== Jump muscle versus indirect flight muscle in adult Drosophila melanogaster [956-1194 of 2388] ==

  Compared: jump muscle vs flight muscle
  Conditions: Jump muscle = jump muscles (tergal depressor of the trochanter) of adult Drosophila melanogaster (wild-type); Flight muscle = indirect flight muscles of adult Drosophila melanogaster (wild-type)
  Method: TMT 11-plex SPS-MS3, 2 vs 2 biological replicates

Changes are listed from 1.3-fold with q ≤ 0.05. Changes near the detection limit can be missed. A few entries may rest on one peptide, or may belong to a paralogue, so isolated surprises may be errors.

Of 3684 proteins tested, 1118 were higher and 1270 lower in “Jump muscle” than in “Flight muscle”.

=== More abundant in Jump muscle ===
  kuk, Kugelkern, isoform A [Q8SX89]	1.9-fold
  Frq2, Frequenin-2 [Q9VWX8]	1.9-fold
  Ect3, Beta-galactosidase [Q9VGE7]	1.9-fold
  CG9480, Uncharacterized protein, isoform A [Q9W2J5]	1.9-fold
  Ssrp-RA, FACT complex subunit SSRP1 [B5RJ65]	1.9-fold
  CG2640, GH28833p [Q9VI66]	1.9-fold
  Prx2540-2, Peroxiredoxin 2540-2 [Q7JX87]	1.9-fold
  Hel25E, Helicase at 25E, isoform D [M9PC90]	1.9-fold
  GCS1, Mannosyl-oligosaccharide glucosidase [Q95R68]	1.9-fold
  peg, Protein pegasus [Q9VDG1]	1.9-fold
  CRMP, Dihydropyrimidinase mutant supA4 [Q2XST3]	1.9-fold
  CHMP2B, Charged multivesicular body protein 2b [Q9VRJ5]	1.9-fold
  Sara, Zinc finger FYVE domain-containing protein [Q960V6]	1.9-fold
  U2af38, U2 small nuclear riboprotein auxiliary factor 38, isoform B [M9PBM1]	1.9-fold
  Btk29A, Tyrosine-protein kinase [M9PCX8]	1.9-fold
  oya, Guanylate kinase [Q9VTB3]	1.9-fold
  Obp44a, Odorant-binding protein 44a, isoform A [Q7K084]	1.9-fold
  mbl, Muscleblind, isoform M [A0A0B4K782]	1.9-fold
  Fer2LCH, Ferritin [A0A0B4KHF0]	1.9-fold
  meru, Meru, isoform D [M9NDS6]	1.9-fold
  CG3847, GM08802p [Q95S50]	1.9-fold
  Slik, Sterile20-like kinase, isoform A [Q8MLP1]	1.9-fold
  VhaAC45, V-type proton ATPase subunit S1 [Q7JR49]	1.9-fold
  CG15287, Non-lysosomal glucosylceramidase [X2J9U5]	1.9-fold
  pzg, LD15904p [Q9VP57]	1.9-fold
  Dp1, Dodeca-satellite-binding protein 1, isoform A [Q7KN75]	1.9-fold
  Trs33, Trafficking protein particle complex subunit 6B [Q9VF82]	1.9-fold
  CG9330, ATP-binding cassette sub-family F member 3 [Q8SWU2]	1.9-fold
  Dmel\CG42258, Uncharacterized protein, isoform C [Q9VYM7]	1.9-fold
  CG4898-RF, IP16008p [Q058U3]	1.9-fold
  Dmel\CG13285, Uncharacterized protein, isoform A [Q9VRM1]	1.9-fold
  RhoGAP102A, Rho GTPase activating protein at 102A, isoform D [H9XVN1]	1.9-fold
  Dmel\CG14879, Galectin [Q8SXU5]	1.9-fold
  Unc-115a, Uncoordinated 115a, isoform G [A0A0B4LGY1]	1.9-fold
  CG6367, CG6367 [F6J877]	1.9-fold
  Gbeta13F, G protein beta-subunit 13F, isoform C [A4V4I0]	1.9-fold
  CG10881-RA, Eukaryotic translation initiation factor 3 subunit G [F3YDD7]	1.9-fold
  sqh, CG3595 [F6J1D0]	1.9-fold
  CG3426, Chitin-binding type-2 domain-containing protein [Q9VT02]	1.9-fold
  Sf3b2, LD45152p [Q9VQK7]	1.9-fold
  Dmel\CG7322, RH57257p [Q9VWP2]	1.9-fold
  CtsK2, GH01592p [Q7K5N8]	1.9-fold
  CG3308, Deoxyribonuclease TATDN1 [Q95TA7]	1.9-fold
  anon-WO02059370.23, RE58324p [Q9VR30]	1.9-fold
  26-29-p, 26-29kD-proteinase [Q9V3U6]	1.9-fold
  Sod3, Superoxide dismutase [A1Z8K9]	1.9-fold
  RnpS1, LD23870p [Q9VHC0]	1.9-fold
  ergic53, Ergic53, isoform A [Q9V3A8]	1.9-fold
  Su(var)3-7, FI20162p1 [E1JIJ9]	1.9-fold
  Ppn-RG, MIP27932p [F0JAG3]	1.9-fold
  Dmel\CG3625, GH04039p [Q9VPN0]	1.9-fold
  eIF4E1, Eukaryotic translation initiation factor 4E1, isoform H [M9PBZ9]	1.9-fold
  J7K9E8, Sin3A	1.9-fold
  Dmel\CG34215, GEO11311p1 [A8DY49]	1.9-fold
  CG17108, GH24939p [Q6NNY8]	1.9-fold
  CNPYb, Canopy b [Q9VVW7]	1.9-fold
  Arlr, Endoribonuclease Arlr [Q9VZ49]	1.9-fold
  GstE3, FI01423p [A1ZB68]	1.8-fold
  Nab2, Zinc finger CCCH domain-containing protein 14 [Q9V3H9]	1.8-fold
  cmb, Combover, isoform A [Q9VU76]	1.8-fold
  FAMeT, Farnesoic acid O-methyl transferase domain-containing protein [Q9W2M4]	1.8-fold
  Dmel\CG16756, lysozyme [Q9W4C2]	1.8-fold
  CG3024, CG3024 [F6JQ95]	1.8-fold
  Nup98-96, Nup98 [A1YK35]	1.8-fold
  atl, Atlastin, isoform C [A0A0B4LHV8]	1.8-fold
  fne, Found in neurons, isoform A [Q9VYI0]	1.8-fold
  BcDNA:RE68569, RE68569p [Q8SYC3]	1.8-fold
  Fatp2, long-chain-fatty-acid--CoA ligase [Q7KVJ6]	1.8-fold
  Ilk, Integrin linked kinase, isoform A [Q9V400]	1.8-fold
  Sph35, Phenoloxidase-activating factor 2 [Q9VL01]	1.8-fold
  Dmel\CG15525, MIP04834p [Q9VAC7]	1.8-fold
  Dpck, Dephospho-CoA kinase domain-containing protein [Q8SWY7]	1.8-fold
  anon-EST:fe2C9, Uncharacterized protein, isoform D [A0A0B4LGI9]	1.8-fold
  qsm, GH08941p [Q7K3W4]	1.8-fold
  ara, LP02208p [Q5U114]	1.8-fold
  CG14546, AT21302p [Q8T8W4]	1.8-fold
  Pcmt-RA, protein-L-isoaspartate(D-aspartate) O-methyltransferase [E8NH54]	1.8-fold
  Sec63, RE14391p [Q9VS57]	1.8-fold
  Dmel\CG14977, Late endosomal/lysosomal adaptor and MAPK and MTOR activator 4 [M9PBM4]	1.8-fold
  Dmel\CG2861, Uncharacterized protein, isoform E [M9PDT1]	1.8-fold
  MESK2, GH02495p [Q8T0V2]	1.8-fold
  CG3760-RA, FI20107p1 [H9XQA9]	1.8-fold
  Tsp42Ef, Tetraspanin [Q7K010]	1.8-fold
  Lectin-galC1, Galactose specific C-type lectin [Q94881]	1.8-fold
  BcDNA:RH50927, Peptidylprolyl isomerase [Q9VGK3]	1.8-fold
  Vha36-3, Vacuolar H[+] ATPase 36kD subunit 3, isoform C [X2JE14]	1.8-fold
  HDC19538, HDC19538 [Q6II72]	1.8-fold
  Dmel\CG1674, CG1674, isoform L [H9XVM9]	1.8-fold
  Fbp2, Fat body protein 2, isoform B [X2J986]	1.8-fold
  CG17711, LD32609p [Q95TP5]	1.8-fold
  nrm, Neuromusculin, isoform A [Q9VNP2]	1.8-fold
  CG32355, Uncharacterized protein, isoform G [M9NE59]	1.8-fold
  CalpB, Calpain-B, isoform B [M9NE73]	1.8-fold
  bou, UPAR/Ly6 domain-containing protein bou [Q9W3T7]	1.8-fold
  TBCB, Tubulin-binding cofactor B [A1ZBM2]	1.8-fold
  CG5290, RE04643p [Q5U160]	1.8-fold
  Obp49a, GH25962p [Q7JVM1]	1.8-fold
  Dmel\CG14868, RH63657p [Q9VF72]	1.8-fold
  Ance-5, Angiotensin-converting enzyme [Q9W0Z1]	1.8-fold
  Dmel\CG31161, FI06006p [Q8IN01]	1.8-fold
  Dmel\CG6409, GH07049p [Q9VTC3]	1.8-fold
  Dmel\CG9953, Serine protease K12H4.7 [Q9VS02]	1.8-fold
  Dmel\CG11444, GM14292p [Q9W4J4]	1.8-fold
  BcDNA:RH62365, acylphosphatase [Q9VMR9]	1.8-fold
  Hrb87F, Heterogeneous nuclear ribonucleoprotein at 87F, isoform C [E1JIK0]	1.8-fold
  Sik2, EG:22E5.8 protein [O77268]	1.8-fold
  Dmel\CG4586, Acyl-coenzyme A oxidase [Q9W3U0]	1.8-fold
  CCT4, T-complex protein 1 subunit delta [Q9VK69]	1.8-fold
  CG1750-RA, RE12655p [B3DNM1]	1.8-fold
  GM130, Golgi matrix protein 130 kD [Q9W289]	1.8-fold
  PPO3-RA, PPO3-RA protein [S0AT10]	1.8-fold
  Lsp1-gamma, Larval serum protein 1 gamma [B0ZRR2]	1.8-fold
  Dmel\CG13065, GEO08383p1 [Q9VV13]	1.8-fold
  Hsp27, Heat shock protein 27, isoform B [X2JC82]	1.8-fold
  Pmp70, Peroxisomal membrane protein 70 kDa, isoform C [M9PF96]	1.8-fold
  shot, Short stop, isoform H [A1Z9J3]	1.8-fold
  Txl, AT08565p [Q9VRP3]	1.8-fold
  A0A1B2AJF9, Small nuclear ribonucleoprotein G	1.8-fold
  Dmel\CG13872, Uncharacterized protein [A1ZBQ7]	1.8-fold

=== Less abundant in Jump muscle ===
  CG15912, IP08228p [Q4V6J9]	3.7-fold
  Dmel\CG13991, Uncharacterized protein [Q9VMG8]	3.7-fold
  anon-62BCb, BcDNA.GH11112 [Q9Y107]	3.7-fold
  PGRP-LE, Peptidoglycan recognition protein LE, isoform B [M9NDY2]	3.7-fold
  CG30491;CG30495, NADP-retinol dehydrogenase [Q7JUS1]	3.7-fold
  Trl, Trithorax-like protein variant A [I1V4Y9]	3.7-fold
  CG7834, GH14462p [Q8MR58]	3.7-fold
  Updo, Uroporphyrinogen decarboxylase [Q8MRV9]	3.7-fold
  EG:131F2.3, EG:131F2.3 protein [O96824]	3.7-fold
  Aralar, Electrogenic aspartate/glutamate antiporter Aralar, mitochondrial [Q9VA73]	3.7-fold
  EP(3)3247, Uncharacterized protein, isoform C [M9MRT2]	3.7-fold
  Dmel\CG34228, HDC05827 [Q6IGN6]	3.6-fold
  Dmel\CG14645, TA01180p [Q9VN06]	3.6-fold
  CG12605-RC, AT29702p [D2NUG4]	3.6-fold
  CREG, Cellular repressor of E1A-stimulated genes CREG [O76804]	3.6-fold
  Mia40, GEO12235p1 [Q9VAA6]	3.6-fold
  tafazzin-RC, Tafazzin family protein [C6SUZ0]	3.6-fold
  Mpi, Mannose-6-phosphate isomerase [Q9VH77]	3.6-fold
  CG10188, RE41213p [A8WHL2]	3.6-fold
  Dmel\CG10731, Uncharacterized protein, isoform B [A1ZAA9]	3.5-fold
  Cdc7, non-specific serine/threonine protein kinase Cdc7 [Q9W3Y1]	3.5-fold
  Dmel\CG8187, LD35843p [Q7K1W5]	3.5-fold
  anon-SAGE:Wang-018, AB hydrolase-1 domain-containing protein [E2QCS7]	3.5-fold
  CG17726-RA, Protein arginine methyltransferase NDUFAF7 [B5RJL4]	3.5-fold
  mEFTu2, Elongation factor Tu, mitochondrial [Q7K3V6]	3.5-fold
  CG6074, Carbonic anhydrase [Q6NLI8]	3.5-fold
  Dmel\CG4538, Caseinolytic protease chaperone subunit, isoform C [A0A0B4LID7]	3.5-fold
  mRpL54, Large ribosomal subunit protein mL54 [Q8T9B2]	3.5-fold
  Alas, 5-aminolevulinate synthase [Q8T4G6]	3.5-fold
  Pcyt2, choline-phosphate cytidylyltransferase [Q9W0D9]	3.5-fold
  mRpL44, LD10028p [Q7K141]	3.5-fold
  Dmel\CG5532, GEO10436p1 [A0A0B4LGA1]	3.5-fold
  AsnRS-m, Asparaginyl-tRNA synthetase, mitochondrial [Q7JZR5]	3.5-fold
  Prx5, Peroxiredoxin-5 [Q960M4]	3.5-fold
  Dmel\CG13917, GH15728p [Q9W0D3]	3.5-fold
  Dmel\CG42496, LD37882p1 [E1JGR4]	3.4-fold
  Fpps, Farnesyl pyrophosphate synthase [Q7KN61]	3.4-fold
  Dmel\CG7778, GH17475p [Q9VLN8]	3.4-fold
  TfIIS, RNA polymerase II elongation factor, isoform B [M9PFV9]	3.4-fold
  Dmel\CG13048, Uncharacterized protein, isoform A [Q9VV17]	3.4-fold
  IM1, RH08745p [Q8MZG7]	3.4-fold
  RagA-B, GH04846p [Q9VHJ4]	3.4-fold
  Dmel\CG1635, LD44914p [Q95TK5]	3.4-fold
  CG16787, RE30975p [Q8SYW2]	3.4-fold
  Patr-1, BcDNA.LD27979 [Q7KK29]	3.4-fold
  Naprt, Uncharacterized protein, isoform H [M9PEF6]	3.3-fold
  b, Black, isoform C [X2J8B3]	3.3-fold
  mRpS9, Mitochondrial ribosomal protein S9 [Q8SXF0]	3.3-fold
  wal, Walrus, isoform A [Q7KN94]	3.3-fold
  KKIALRE, Cyclin-dependent kinase-like 2 [X2J708]	3.3-fold
  anon-WO0153538.36, GM14349p [Q9VAC1]	3.3-fold
  Plip-RB, Phosphatidylglycerophosphatase and protein-tyrosine phosphatase 1 [B5RJ36]	3.3-fold
  Acsl, Acyl-CoA synthetase long-chain, isoform C [A1Z7H3]	3.3-fold
  puml, 1-acylglycerol-3-phosphate O-acyltransferase ABHD5 [Q7JQU9]	3.3-fold
  Pex19, Peroxin 19, isoform A [Q8IP97]	3.3-fold
  Dhc93AB, Dynein heavy chain at 93AB, isoform B [Q9VDG0]	3.3-fold
  Rip11, Rab11 interacting protein, isoform C [X2JEA7]	3.3-fold
  Tim9b-RC, Mitochondrial import inner membrane translocase subunit [N0A2V5]	3.3-fold
  Dmel\CG42376, GH09380p1 [B7Z107]	3.3-fold
  Dmel\CG8993, GEO01508p1 [Q9W022]	3.3-fold
  mRpL3, Mitochondrial ribosomal protein L3 [Q9VXQ0]	3.3-fold
  emp, Scavenger receptor class B member 1 [Q8SZV3]	3.2-fold
  Dmel\CG8531, LD27406p [Q7K0W1]	3.2-fold
  mRpL12, GM03767p [Q9VSR5]	3.2-fold
  Q1EC44, IP02096p	3.2-fold
  Dmel\CG6013, GH10002p [Q9VE08]	3.2-fold
  Cpr64Ad, Cuticular protein 64Ad [Q9VZF9]	3.2-fold
  mRpS2, Mitochondrial ribosomal protein S2 [Q8MSS7]	3.2-fold
  Dmel\CG43800, Uncharacterized protein, isoform A [M9PF07]	3.2-fold
  Dmel\CG17065, N-acetylglucosamine-6-phosphate deacetylase [E1JJR9]	3.2-fold
  mRpL36, Ribosomal protein [Q9I7Q9]	3.2-fold
  HemK1, SD04586p [Q95R65]	3.2-fold
  Mecr, Enoyl-[acyl-carrier-protein] reductase, mitochondrial [Q9V6U9]	3.1-fold
  BcDNA:AT18037, LP16467p [Q9VZW6]	3.1-fold
  Dmel\CG1632, Uncharacterized protein, isoform A [Q9W3H0]	3.1-fold
  Acat1, Acetyl-CoA acetyltransferase 1, isoform A [Q9W3N9]	3.1-fold
  NLaz, Neural Lazarillo [Q9NAZ4]	3.1-fold
  Opa1, Optic atrophy 1, isoform C [A0A0B4LGF5]	3.1-fold
  tpi, Triosephosphate isomerase [K7Z7Z8]	3.1-fold
  Dmel\CG9804, Putative lipoyltransferase 2, mitochondrial [A0A126GUP4]	3.1-fold
  alpha-Adaptin-RB, AP-2 complex subunit alpha [E8NH12]	3.1-fold
  Dmel\CG5323, GEO08987p1 [Q7JVK8]	3.1-fold
  Tim23, SD19278p [Q8MRW1]	3.1-fold
  Arc42, Short-chain specific acyl-CoA dehydrogenase, mitochondrial [Q9VDT1]	3.1-fold
  MRP, Multidrug-Resistance like protein 1, isoform A [Q9VK56]	3.1-fold
  Sod2, Superoxide dismutase [A0A0B4LGQ1]	3.1-fold
  Snx1, RE32163p [Q8MS29]	3-fold
  Rap1, Rap1 GTPase, isoform B [M9MRT6]	3-fold
  CG31126-RA, IP05996p [C6TP91]	3-fold
  Q8T964, AT24650p	3-fold
  Dmel\CG9577, Delta(3,5)-Delta(2,4)-dienoyl-CoA isomerase, mitochondrial [Q9W5W8]	3-fold
  Pdss2, Decaprenyl diphosphate synthase subunit 2, isoform A [Q9VP87]	3-fold
  Msr-110, Msr-110, isoform C [Q8IQ63]	3-fold
  Ance-3, Angiotensin-converting enzyme [Q8SXX2]	3-fold
  A0A1B2AJ61, GEO08202p1	3-fold
  mRpS21, Mitochondrial ribosomal protein S21, isoform A [Q8I0J3]	3-fold
  mRpL37, Large ribosomal subunit protein mL37 [Q9VGW9]	3-fold
  Dmel\CG5346, FI07970p [Q9VCZ2]	3-fold
  AMPdeam, AMP deaminase [Q9VY76]	3-fold
  Chchd2, Coiled-coil-helix-coiled-coil-helix domain containing 2, isoform A [Q9VX77]	3-fold
  Coprox, Coproporphyrinogen oxidase, isoform B [X2J9R2]	3-fold
  A2VET0, IP18320p	3-fold
  Cyt-c-d, Cytochrome c distal, isoform B [M9PD22]	3-fold
  CG3566-RB, LP10562p [D2NUJ7]	3-fold
  Dmel\CG1907, Mitochondrial 2-oxoglutarate/malate carrier protein [Q9VAJ9]	3-fold
  Dmel\CG12848, IP05433p [Q9W114]	3-fold
  Dmel\CG14752, MIP13653p [A1Z7G2]	3-fold
  cu, Nocturnin [A8JQX3]	3-fold
  HtrA2, HTRA2-related serine protease, isoform B [A0A0B4KG52]	3-fold
  mRpL18, Large ribosomal subunit protein uL18m [Q9XY36]	3-fold
  mRpL39-RA, Large ribosomal subunit protein mL39 [G2J631]	3-fold
  w-RA, Protein white [D3DMD3]	3-fold
  Dmel\CG6321, LD15494p [Q9VTD9]	2.9-fold
  mRpL17, Large ribosomal subunit protein bL17m [Q9W0S6]	2.9-fold
  CG8628-RA, IP16171p [B3LF68]	2.9-fold
  CAH5, Carbonic anhydrase [Q9V9Y6]	2.9-fold
  Dme_CG7627, FI20146p1 [Q9VLN6]	2.9-fold
  Irc, GH11385p [Q9VEP8]	2.9-fold
  mRpL28, Large ribosomal subunit protein bL28m [A8E702]	2.9-fold
  porin, Porin, isoform D [M9PD75]	2.9-fold